# Vitis vinifera VIT_17s0000g02670, Uncharacterized protein

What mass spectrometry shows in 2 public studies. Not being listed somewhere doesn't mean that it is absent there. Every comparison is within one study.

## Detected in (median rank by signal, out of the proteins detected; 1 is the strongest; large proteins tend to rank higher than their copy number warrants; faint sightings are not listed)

* leaf petiole (Vitis vinifera with Grapevine red blotch virus)  #1800 of 4000 (1 study)
* leaf petiole  #2200 of 3900 (1 study)

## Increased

* berry mesocarp of Niagara Rosada grapevine | veraison vs pre-veraison | 1.7× (n=3)
* berry mesocarp of Niagara Rosada grapevine | post-veraison vs pre-veraison | 1.9× (n=3)